Phospholamban (PLN) in Sus scrofa

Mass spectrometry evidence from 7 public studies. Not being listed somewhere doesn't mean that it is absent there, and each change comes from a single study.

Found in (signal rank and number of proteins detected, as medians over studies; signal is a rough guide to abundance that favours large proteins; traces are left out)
- heart  rank 210 of 1700 (3 studies, 140 to 360)
- heart left ventricle  rank 340 of 2400 (2 studies, 160 to 510)
- right ventricle  rank 690 of 5000 (1 study)
- left ventricle  rank 860 of 5000 (1 study)
- longissimus dorsi muscle  rank 1000 of 5100 (1 study)
- left atrium  rank 1400 of 5200 (1 study)
- right atrium  rank 1500 of 5200 (1 study)

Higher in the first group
- 6 months vs 0 months old, large-body Lijiang pigs — longissimus dorsi muscle of large-body Lijiang pigs — 2.6-fold (n=3)